ELI5 (Phenylacetaldehyde synthase) in Arabidopsis thaliana

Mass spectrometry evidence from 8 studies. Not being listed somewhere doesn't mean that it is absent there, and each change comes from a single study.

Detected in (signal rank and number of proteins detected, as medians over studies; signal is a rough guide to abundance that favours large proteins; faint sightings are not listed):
leaf epidermis (Arabidopsis thaliana with Fusarium graminearum) [rank 1000 of 3600 (1 study)]
leaf epidermis [rank 1300 of 3700 (1 study)]
leaf [rank 1800 of 2800 (1 study)]
root [rank 3800 of 7600 (3 studies, 3100 to 3800)]
whole plant [rank 4600 of 7300 (2 studies, 2400 to 6800)]

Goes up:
whole seedlings of Arabidopsis thaliana Col-0 grown 3 days in the dark | 72 h white light vs 0 h (etiolated) | 3.7-fold (n=3)
whole seedlings of Arabidopsis thaliana Col-0 grown 3 days in the dark | 96 h white light vs 0 h (etiolated) | 5-fold (n=3)

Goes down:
roots of 14-day-old Arabidopsis thaliana seedlings grown on MS Gelzan plates | proUBQ10::sfGFP-MfnG (OMY-producing) vs wild type | 1.9-fold (n=3)